**YLR001C, FAS1 domain-containing protein YLR001C in Saccharomyces cerevisiae**

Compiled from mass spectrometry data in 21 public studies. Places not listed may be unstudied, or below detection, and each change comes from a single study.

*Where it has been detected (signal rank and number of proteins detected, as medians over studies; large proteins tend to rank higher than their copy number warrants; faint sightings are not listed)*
• cultured cells [no. 2100 of 3500 (10 studies, middle half 1900 to 2400)]

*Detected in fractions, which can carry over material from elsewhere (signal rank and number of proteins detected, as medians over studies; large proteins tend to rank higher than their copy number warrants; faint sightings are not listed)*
• cultured cells, vacuolar membrane [no. 170 of 2600 (1 study)]
• cultured cells, ER membranes, Rtn1 immunoisolation [no. 280 of 2300 (1 study)]
• cultured cells, vacuoles [no. 270 of 2000 (2 studies, 170 to 370)]
• cultured cells, ER membranes, Elo3 immunoisolation [no. 280 of 2100 (1 study)]

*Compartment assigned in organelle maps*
• vacuole [yeast cells]

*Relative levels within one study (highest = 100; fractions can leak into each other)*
• fractions of cultured cells: ER membranes, Rtn1 immunoisolation 100, carbonate-washed membranes 91, crude membranes 40, whole 13
• fractions of cultured cells: 6,000 g pellet 100, 3,000 g pellet 42, 12,000 g pellet 36, 1,000 g pellet 23, down to 24,000 g pellet 5

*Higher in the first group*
• wild-type Saccharomyces cerevisiae cells grown in SCD medium | tunicamycin (4 h) vs untreated | 5.7× (n=4)
• wild-type Saccharomyces cerevisiae cells grown in SCD medium | tunicamycin (4 h) vs untreated, in rpn4 deletion cells | 5.9× (n=4)
• Saccharomyces cerevisiae chemostat cultures at dilution rate 0.2 per hour | nitrogen limitation (C/N 30) vs carbon limitation | 2.1× (n=2)
• Saccharomyces cerevisiae chemostat cultures at dilution rate 0.2 per hour | nitrogen limitation (C/N 50) vs carbon limitation | 3.2× (n=2)
• Saccharomyces cerevisiae chemostat cultures at dilution rate 0.2 per hour | nitrogen limitation (C/N 115) vs carbon limitation | 2.9× (n=2)

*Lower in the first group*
• Saccharomyces cerevisiae W303-derived yeast cells | atg13 deletion vs wild type, both under nitrogen starvation | 1.8× (n=3)
• Saccharomyces cerevisiae W303-derived yeast cells | atg13 pho81 double deletion vs wild type, both under nitrogen starvation | 2× (n=3)
• mitochondria isolated from Saccharomyces cerevisiae YPH499 cells | 37 °C vs 23 °C in wild type | 1.6× (n=4)

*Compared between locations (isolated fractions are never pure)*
• Saccharomyces cerevisiae cells expressing Elo3 bait grown in SCD complete medium | Elo3-isolated ER membranes vs whole cell lysate | 17× higher (n=3)
• Saccharomyces cerevisiae cells expressing Rtn1 bait grown in SCD complete medium | Rtn1-isolated ER membranes vs whole cell lysate | 16× higher (n=3)